Rap1 GTPase-GDP dissociation stimulator 1 (RAP1GDS1) in Macaca mulatta [I2CVW3]

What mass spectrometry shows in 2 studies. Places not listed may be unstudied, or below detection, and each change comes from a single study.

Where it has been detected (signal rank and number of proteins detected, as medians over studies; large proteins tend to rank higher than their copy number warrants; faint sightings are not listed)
• hypothalamus — #550 of 6100 (1 study)
• supramarginal gyrus — #570 of 6200 (1 study)
• superior temporal gyrus — #570 of 6000 (1 study)
• frontal pole — #580 of 6000 (1 study)
• hippocampus — #770 of 5800 (1 study)
• pituitary gland — #1400 of 7200 (1 study)
• entorhinal cortex — #630 of 1300 (1 study)
• dorsolateral prefrontal cortex — #700 of 1100 (1 study)
• primary visual cortex — #760 of 1200 (1 study)
• spleen — #1800 of 6400 (1 study)
• stomach — #2300 of 6600 (1 study)
• ileocecum — #2200 of 5300 (1 study)
• duodenum — #2400 of 5900 (1 study)
• liver — #2300 of 4900 (1 study)
• thymus — #2700 of 6800 (1 study)
• adrenal gland — #2900 of 7100 (1 study)
• uterus — #2400 of 4800 (1 study)
• lung — #2800 of 6200 (1 study)
• carotid artery — #2400 of 4500 (1 study)
• pancreas — #2700 of 5300 (1 study)
• fallopian tube — #3000 of 6400 (1 study)
• cecum — #3000 of 6500 (1 study)
• aortic arch — #2600 of 4800 (1 study)
• femoral artery — #2400 of 3500 (1 study)
• ovary — #2700 of 4400 (1 study)
• kidney — #3200 of 5900 (1 study)
• skin of back — #3500 of 5300 (1 study)